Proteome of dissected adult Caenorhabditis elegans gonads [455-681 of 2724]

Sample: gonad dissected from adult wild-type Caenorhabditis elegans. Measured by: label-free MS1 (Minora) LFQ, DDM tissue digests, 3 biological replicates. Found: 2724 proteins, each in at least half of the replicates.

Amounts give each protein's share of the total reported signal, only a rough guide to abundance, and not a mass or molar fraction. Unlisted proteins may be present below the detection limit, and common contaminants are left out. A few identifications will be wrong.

455. asp-6 (Aspartic protease 6) [O01530] | 0.029%
456. hil-4 (Histone H1.4) [O17536] | 0.029%
457. Y54E10A.10 (Ribosome production factor 2 homolog) [Q9N3F0] | 0.029%
458. pyc-1 (Pyruvate carboxylase 1) [O17732] | 0.029%
459. ruvb-1 (RuvB-like 1) [O17607] | 0.029%
460. rpn-13 (Proteasomal ubiquitin receptor ADRM1 homolog) [Q09289] | 0.029%
461. hpo-18 (ATP synthase subunit epsilon, mitochondrial) [O16298] | 0.029%
462. eel-1 (HECT-type E3 ubiquitin transferase) [U4PBY0] | 0.029%
463. let-711 (CCR4-NOT transcription complex subunit let-711) [Q20937] | 0.029%
464. eif-1.a (Eukaryotic translation initiation factor 4C) [Q9TXU7] | 0.029%
465. dars-1 (Aspartate--tRNA ligase, cytoplasmic) [Q03577] | 0.029%
466. mccc-2 (Probable methylcrotonoyl-CoA carboxylase beta chain, mitochondrial) [P34385] | 0.029%
467. F23B12.7 (Uncharacterized protein F23B12.7) [Q19753] | 0.029%
468. hecd-1 (E3 ubiquitin-protein ligase hecd-1) [V6CLA2] | 0.029%
469. ZK512.2 (Probable ATP-dependent RNA helicase DDX55 homolog) [P34640] | 0.028%
470. CELE_F42A10.5 (Protein CDV3 homolog) [Q20310] | 0.028%
471. act-2 (Actin-2) [P10984] | 0.028%
472. npp-13 (Nuclear pore protein) [Q9BKT9] | 0.028%
473. eif-2beta (Eukaryotic translation initiation factor 2 subunit 2) [Q21230] | 0.028%
474. CELE_F45H10.2 (Cytochrome b-c1 complex subunit 8) [O45525] | 0.028%
475. CELE_Y56A3A.19 (Acyl carrier protein) [Q9U241] | 0.028%
476. pud-3 (5C820) [G5EEV5] | 0.028%
477. arp-1 (Actin-Related Proteins) [Q9NA98] | 0.028%
478. mag-1 (Protein mago nashi homolog) [P49029] | 0.027%
479. ctc-2 (Cytochrome c oxidase subunit 2) [P24894] | 0.027%
480. attf-2 (AT hook Transcription Factor family) [O17406] | 0.027%
481. perm-4 (PERMeable eggshell) [O44144] | 0.027%
482. Y48B6A.1 (Ribosome biogenesis protein BOP1 homolog) [Q9U2A9] | 0.027%
483. CELE_F29B9.11 (Cytochrome c oxidase polypeptide VIIc) [Q9GYI1] | 0.027%
484. cand-1 (Cullin-associated NEDD8-dissociated protein 1) [G5ED41] | 0.027%
485. baf-1 (Barrier-to-autointegration factor 1) [Q03565] | 0.027%
486. fbp-1 (fructose-bisphosphatase) [G5EBJ7] | 0.027%
487. mtch-1 (MiTochondrial Carrier Homolog) [H2KYJ5] | 0.027%
488. F27D4.4 (Zinc finger CCCH domain-containing protein 15 homolog) [Q93618] | 0.027%
489. eif-3.I (Eukaryotic translation initiation factor 3 subunit I) [Q965S8] | 0.027%
490. snr-4 (Probable small nuclear ribonucleoprotein Sm D2) [Q18786] | 0.026%
491. eif-3.j (Eukaryotic translation initiation factor 3 30 kDa subunit) [Q9XWP7] | 0.026%
492. acly-1 (Probable ATP-citrate synthase) [P53585] | 0.026%
493. ctsa-1.1 (Serine carboxypeptidase ctsa-1.1) [P52717] | 0.026%
494. gars-1 (Glycine--tRNA ligase) [Q10039] | 0.026%
495. ndua-5 (Probable NADH dehydrogenase [ubiquinone] 1 alpha subcomplex subunit 5) [Q18359] | 0.026%
496. Y92H12BR.3 (Uncharacterized protein Y92H12BR.3) [Q9BPN8] | 0.026%
497. acdh-1 (Acyl CoA DeHydrogenase) [H2KZG6] | 0.026%
498. ran-3 (Regulator of chromosome condensation) [Q18211] | 0.026%
499. pbs-4 (Proteasome subunit beta type-2) [P91477] | 0.025%
500. dnj-13 (J domain-containing protein) [Q20774] | 0.025%
501. ahsa-1 (Aha1_N domain-containing protein) [Q93168] | 0.025%
502. wah-1 (Worm AIF (Apoptosis inducing factor) Homolog) [Q9U229] | 0.025%
503. mrps-15 (Small ribosomal subunit protein uS15m) [Q9NAP9] | 0.025%
504. gmpr-1 (GMP reductase) [O16294] | 0.025%
505. gst-7 (Probable glutathione S-transferase 7) [P91253] | 0.025%
506. CELE_F45H10.3 (NADH dehydrogenase [ubiquinone] 1 alpha subcomplex subunit 7) [O02267] | 0.025%
507. gdi-1 (Rab GDP dissociation inhibitor) [Q2V4S2] | 0.025%
508. glh-2 (ATP-dependent RNA helicase glh-2) [Q966L9] | 0.025%
509. CELE_Y37E3.17 (Dimethylglycine dehydrogenase, mitochondrial) [A0A486WWC6] | 0.025%
510. asb-2 (ATP synthase F(0) complex subunit B2, mitochondrial) [Q19126] | 0.025%
511. lam-2 (Laminin-like protein lam-2) [Q18823] | 0.025%
512. rab-11.1 (Ras-related protein rab-11.1) [O01803] | 0.025%
513. cpn-3 (Calponin-homology (CH) domain-containing protein) [O01542] | 0.024%
514. cnx-1 (Calnexin) [P34652] | 0.024%
515. acdh-3 (Acyl CoA DeHydrogenase) [O44549] | 0.024%
516. abcf-1 (ABC transporter, class F) [Q19554] | 0.024%
517. CELE_Y43F4B.5 (Phosphoglucomutase-2) [O45934] | 0.024%
518. nduf-2.2 (Complex I-49kD) [Q22800] | 0.024%
519. hsr-9 (Protein hsr-9) [Q7JKP6] | 0.024%
520. rmd-2 (TPR_REGION domain-containing protein) [Q8MQB5] | 0.023%
521. ttr-15 (Transthyretin-like protein 15) [Q22288] | 0.023%
522. lam-1 (LAMinin related. See also lmb) [O44565] | 0.023%
523. tiar-1 (Cytotoxic granule-associated RNA binding protein tiar-1) [Q95QV8] | 0.023%
524. got-2.1 (Aspartate aminotransferase) [O01804] | 0.023%
525. trap-4 (Translocon-associated protein subunit delta) [Q9U238] | 0.023%
526. alh-12 (Aldedh domain-containing protein) [Q7Z1Q3] | 0.023%
527. scpl-4 (Mitochondrial import inner membrane translocase subunit TIM50) [Q22647] | 0.023%
528. fubl-2 (K Homology domain-containing protein) [Q23487] | 0.023%
529. sec-61.a (Plug_translocon domain-containing protein) [O18239] | 0.023%
530. CELE_W04C9.4 (Uncharacterized protein) [Q9TZE4] | 0.023%
531. map-2 (Methionine aminopeptidase 2) [H1UBK1] | 0.023%
532. cbd-1 (Chitin-binding domain protein cbd-1) [O45599] | 0.023%
533. C34C12.8 (GrpE protein homolog, mitochondrial) [Q18421] | 0.023%
534. gfat-1 (glutamine--fructose-6-phosphate transaminase (isomerizing)) [Q19130] | 0.023%
535. cisd-1 (CDGSH iron-sulfur domain-containing protein 2 homologue) [A7LPG5] | 0.023%
536. CELE_Y71F9AL.9 (CUE domain-containing protein) [Q9N4I3] | 0.022%
537. imph-1 (IMP Homolog) [K8FE02] | 0.022%
538. pcn-1 (Proliferating cell nuclear antigen) [O02115] | 0.022%
539. hadb-1 (Probable 3-ketoacyl-CoA thiolase) [P34255] | 0.022%
540. hmg-1.1 (HMG box domain-containing protein) [G5EFV4] | 0.022%
541. idhg-1 (Isocitrate dehydrogenase) [Q20049] | 0.022%
542. rsp-1 (Probable splicing factor, arginine/serine-rich 1) [Q23121] | 0.022%
543. prp-21 (Pre-RNA processing 21) [G5ECL3] | 0.022%
544. T25B9.9 (6-phosphogluconate dehydrogenase, decarboxylating) [Q17761] | 0.022%
545. tomm-20 (Mitochondrial import receptor subunit TOM20 homolog) [Q19766] | 0.022%
546. C35B1.5 (Thioredoxin domain-containing protein) [O45060] | 0.022%
547. nuo-1 (NADH dehydrogenase [ubiquinone] flavoprotein 1, mitochondrial) [Q17880] | 0.022%
548. mrps-27 (Ig-like domain-containing protein) [G5ECC9] | 0.022%
549. CELE_F44E7.4 (Insulin-degrading enzyme) [O16249] | 0.022%
550. utp-20 (DRIM domain-containing protein) [Q19545] | 0.022%
551. dnj-11 (DnaJ homolog subfamily C member 2) [Q94216] | 0.022%
552. hsp-75 (HATPase_c domain-containing protein) [Q2L6Y6] | 0.022%
553. CELE_W09C5.1 (Ribosome biogenesis protein NSA2 homolog) [G5EFH0] | 0.022%
554. mog-2 (Probable U2 small nuclear ribonucleoprotein A') [Q9BLB6] | 0.021%
555. CELE_F27C1.6 (Small-subunit processome) [P91280] | 0.021%
556. ZC434.8 (Probable arginine kinase ZC434.8) [Q27535] | 0.021%
557. ivd-1 (Isovaleryl-CoA dehydrogenase, mitochondrial) [G5EEH6] | 0.021%
558. cpr-6 (Cathepsin B-like cysteine proteinase 6) [P43510] | 0.021%
559. cytb-5.2 (Cytochrome b5 heme-binding domain-containing protein) [O01816] | 0.021%
560. CELE_F55F8.2 (ATP-dependent RNA helicase) [P91340] | 0.021%
561. lin-41 (Protein lin-41) [Q9U489] | 0.021%
562. pmt-1 (Phosphoethanolamine N-methyltransferase 1) [Q23552] | 0.021%
563. mrpl-44 (Large ribosomal subunit protein mL44) [P34384] | 0.021%
564. dpy-30 (Dosage compensation protein dpy-30) [Q10661] | 0.021%
565. atx-2 (Ataxin-2 homolog) [G5ED29] | 0.021%
566. CELE_Y71H2AM.11 (M20_dimer domain-containing protein) [Q9BL46] | 0.021%
567. smo-1 (Small ubiquitin-related modifier) [P55853] | 0.021%
568. alh-9 (Putative aldehyde dehydrogenase family 7 member A1 homolog) [P46562] | 0.021%
569. rad-23 (UV excision repair protein RAD23) [Q23451] | 0.021%
570. hach-1 (3-hydroxyisobutyryl-CoA hydrolase, mitochondrial) [Q19278] | 0.021%
571. far-6 (Fatty Acid/Retinol binding protein) [Q9XUB7] | 0.021%
572. rbm-34 (RNA Binding Motif protein homolog) [Q95QL3] | 0.021%
573. npp-7 (Nuclear Pore complex Protein) [P91457] | 0.021%
574. CELE_Y54E5A.5 (Polysaccharide biosynthesis domain-containing protein) [Q9XWK2] | 0.02%
575. plin-1 (Perilipin-1 homolog) [A8WHP8] | 0.02%
576. lap-1 (Leucine aminopeptidase 1) [P34629] | 0.02%
577. dhs-25 (DeHydrogenases, Short chain) [Q19246] | 0.02%
578. CELE_T01B7.5 (Sas10 domain-containing protein) [Q22046] | 0.02%
579. nol-14 (NucleOLar protein) [Q9N3Q9] | 0.02%
580. CELE_T24H7.2 (Hypoxia up-regulated protein 1) [Q22758] | 0.02%
581. CELE_F55F10.1 (Midasin) [L8E6W9] | 0.02%
582. smc-3 (Structural maintenance of chromosomes protein 3) [B2FDA8] | 0.02%
583. rpac-40 (RPOLD domain-containing protein) [Q9UAY9] | 0.02%
584. CELE_F28B3.10 (Chloride channel protein CLC-d) [Q95R11] | 0.02%
585. nmt-1 (Probable glycylpeptide N-tetradecanoyltransferase) [P46548] | 0.02%
586. nduf-9 (NmrA domain-containing protein) [Q9N3H3] | 0.02%
587. rnp-4 (RNA-binding protein rnp-4) [Q21832] | 0.02%
588. dct-18 (DAF-16/FOXO Controlled, germline Tumor affecting) [O62277] | 0.02%
589. ctps-1 (CTP synthase) [A0A8S4QD99] | 0.02%
590. spt-16 (FACT complex subunit spt-16) [Q9N5R9] | 0.02%
591. pbs-3 (Proteasome subunit beta type-3) [Q23237] | 0.02%
592. CELE_Y63D3A.7 (NADH dehydrogenase [ubiquinone] 1 alpha subcomplex subunit 2) [Q9XWG2] | 0.02%
593. ccar-1 (SAP domain-containing protein) [A0A0S4XR43] | 0.02%
594. vha-8 (V-type proton ATPase subunit E) [Q95X44] | 0.02%
595. pfd-3 (Probable prefoldin subunit 3) [O18054] | 0.02%
596. hrpu-2 (Heterogeneous nuclear RibonucleoProtein U) [G4SPY0] | 0.02%
597. dhs-6 (SCP2 domain-containing protein) [Q09979] | 0.02%
598. rpn-10 (26S proteasome non-ATPase regulatory subunit 4) [O61742] | 0.019%
599. ftt-2 (14-3-3-like protein 2) [Q20655] | 0.019%
600. CELE_T10B5.3 (Utp12 domain-containing protein) [O76407] | 0.019%
601. gst-10 (Glutathione S-transferase P 10) [Q9N4X8] | 0.019%
602. pod-1 (Coronin-7) [K8ESK9] | 0.019%
603. C32F10.8 (alanine transaminase) [O01685] | 0.019%
604. gldi-11 (SURF6 homolog gldi-11) [Q23525] | 0.019%
605. rml-1 (UTP--glucose-1-phosphate uridylyltransferase) [Q9XUS5] | 0.019%
606. dnj-19 (DNaJ domain (Prokaryotic heat shock protein)) [O16303] | 0.019%
607. rme-2 (EGF-like domain-containing protein) [O44191] | 0.019%
608. eftu-2 (Tr-type G domain-containing protein) [Q23463] | 0.019%
609. rpa-1 (Probable replication factor A 73 kDa subunit) [Q19537] | 0.019%
610. gsr-1 (Glutathione reductase, mitochondrial) [Q93379] | 0.019%
611. nuo-2 (NADH dehydrogenase [ubiquinone] iron-sulfur protein 3, mitochondrial) [Q86NC2] | 0.019%
612. npp-11 (Nuclear Pore complex Protein) [O01576] | 0.019%
613. CELE_Y51H1A.3 (NADH dehydrogenase [ubiquinone] 1 beta subcomplex subunit 8, mitochondrial) [Q9XWJ5] | 0.019%
614. ama-1 (DNA-directed RNA polymerase II subunit RPB1) [P16356] | 0.019%
615. CELE_Y54H5A.1 (CAF1C_H4-bd domain-containing protein) [Q9N393] | 0.019%
616. mma-1 (Leucine-rich PPR motif-containing protein, mitochondrial) [Q17974] | 0.019%
617. CELE_Y46E12BL.2 (NUC173 domain-containing protein) [Q965N8] | 0.018%
618. CELE_F21D5.7 (Signal recognition particle 54 kDa protein) [G5EE80] | 0.018%
619. fah-1 (Fumarylacetoacetase) [Q94272] | 0.018%
620. sdha-1 (Succinate dehydrogenase [ubiquinone] flavoprotein subunit, mitochondrial) [Q09508] | 0.018%
621. sao-1 (Suppressor of aph-1) [C6KRN1] | 0.018%
622. puf-5 (Pumilio domain-containing protein 5) [Q20757] | 0.018%
623. mbf-1 (HTH cro/C1-type domain-containing protein) [Q9XTV4] | 0.018%
624. lec-5 (Galectin) [G5EFI4] | 0.018%
625. adss-1 (Adenylosuccinate synthetase) [P91134] | 0.018%
626. oatr-1 (Probable ornithine aminotransferase, mitochondrial) [Q18040] | 0.018%
627. asp-5 (Peptidase A1 domain-containing protein) [O01532] | 0.018%
628. acin-1 (ACINus (Mammalian Apoptotic Chromatin condensation Inducer in the Nucleus) homolog) [P91156] | 0.018%
629. psme-3 (ProteaSoME activator subunit) [Q95PZ7] | 0.018%
630. pgam-5 (Serine/threonine-protein phosphatase Pgam5, mitochondrial) [Q09422] | 0.018%
631. F44E2.8 (Uncharacterized protein F44E2.8) [P34438] | 0.018%
632. CELE_R05F9.6 (phosphoglucomutase (alpha-D-glucose-1,6-bisphosphate-dependent)) [Q21742] | 0.018%
633. sur-5 (Acetoacetyl-CoA synthetase) [Q21166] | 0.018%
634. CELE_R06C1.4 (RRM domain-containing protein) [O62337] | 0.018%
635. lpd-5 (NADH dehydrogenase [ubiquinone] iron-sulfur protein 4, mitochondrial) [Q9N4L8] | 0.018%
636. tomm-40 (Mitochondrial import receptor subunit TOM40 homolog) [Q18090] | 0.018%
637. C53H9.2 (CP-type G domain-containing protein) [O01826] | 0.018%
638. copb-2 (Probable coatomer subunit beta') [Q20168] | 0.018%
639. npp-16 (Nuclear pore complex protein npp-16) [Q7K6X4] | 0.017%
640. C08F8.9 (Uncharacterized protein) [Q7YX96] | 0.017%
641. cars-1 (cysteine--tRNA ligase) [O76618] | 0.017%
642. CELE_Y61A9LA.10 (Bms1-type G domain-containing protein) [Q9N306] | 0.017%
643. ppm-1.G (Protein phosphatase ppm-1.G) [P49595] | 0.017%
644. C43E11.9 (60S ribosome subunit biogenesis protein NIP7 homolog) [P91154] | 0.017%
645. hpo-29 (N-alpha-acetyltransferase 16, NatA auxiliary subunit) [Q8WTL6] | 0.017%
646. mac-1 (Protein mac-1) [Q9NAG4] | 0.017%
647. pyr-1 (Multifunctional protein pyr-1) [Q18990] | 0.017%
648. sup-46 (SUPpressor) [Q9XVS2] | 0.017%
649. copb-1 (Coatomer subunit beta) [Q9TYL9] | 0.017%
650. ani-2 (Anillin-like protein 2) [Q09994] | 0.017%
651. byn-1 (Uncharacterized protein byn-1) [Q20932] | 0.017%
652. rbd-1 (RBD (RNA binding domain) protein) [Q9XU67] | 0.017%
653. acs-13 (Long-chain-fatty-acid--CoA ligase) [V6CLI5] | 0.017%
654. gst-26 (Glutathione S-Transferase) [Q9NAB4] | 0.017%
655. tomm-22 (Mitochondrial import receptor subunit TOM22 homolog) [O17287] | 0.017%
656. snr-1 (Small nuclear ribonucleoprotein Sm D3) [Q17348] | 0.016%
657. F53E2.2 (Actin-depolymerizing factor 1, isoforms a/b) [Q07750] | 0.016%
658. tag-151 (Pre-rRNA-processing protein TSR1 homolog) [Q19329] | 0.016%
659. npp-8 (Nuclear Pore complex Protein) [Q95Y15] | 0.016%
660. ostd-1 (Dolichyl-diphosphooligosaccharide--protein glycosyltransferase subunit 2) [P91390] | 0.016%
661. mrpl-12 (Mitochondrial Ribosomal Protein, Large) [O18180] | 0.016%
662. prp-9 (Matrin-type domain-containing protein) [Q22469] | 0.016%
663. gale-1 (UDP-glucose 4-epimerase) [Q564Q1] | 0.016%
664. nkb-1 (Sodium/potassium-transporting ATPase subunit beta-1) [Q93235] | 0.016%
665. trap-1 (Translocon-associated protein subunit alpha) [Q95XT5] | 0.016%
666. ccdc-47 (PAT complex subunit CCDC47) [Q23382] | 0.016%
667. gst-27 (Glutathione S-Transferase) [Q9NAB3] | 0.016%
668. CELE_F42G8.10 (NADH dehydrogenase [ubiquinone] 1 beta subcomplex subunit 11, mitochondrial) [O44509] | 0.016%
669. gln-3 (Glutamine synthetase) [Q9U307] | 0.016%
670. mrps-22 (Mitochondrial Ribosomal Protein, Small) [Q9U3Q0] | 0.016%
671. adr-1 (A-to-I RNA editing regulator adr-1) [Q9U3D6] | 0.016%
672. rab-7 (RAB family) [Q23146] | 0.016%
673. tofu-6 (Embryonic developmental protein tofu-6) [Q09293] | 0.016%
674. F09E5.3 (Putative deoxyribose-phosphate aldolase) [Q19264] | 0.016%
675. rpc-1 (DNA-directed RNA polymerase subunit) [Q18566] | 0.016%
676. sdhb-1 (Succinate dehydrogenase [ubiquinone] iron-sulfur subunit, mitochondrial) [Q09545] | 0.016%
677. yop-1 (Receptor expression-enhancing protein) [Q9N4G8] | 0.016%
678. CELE_M142.5 (AD domain-containing protein) [A0A486WUL5] | 0.016%
679. sgt-1 (SGTA_dimer domain-containing protein) [Q21746] | 0.016%
680. C14B9.10 (Complex III subunit 9) [Q8MNV8] | 0.016%
681. CELE_K12C11.1 (AMP_N domain-containing protein) [O44995] | 0.015%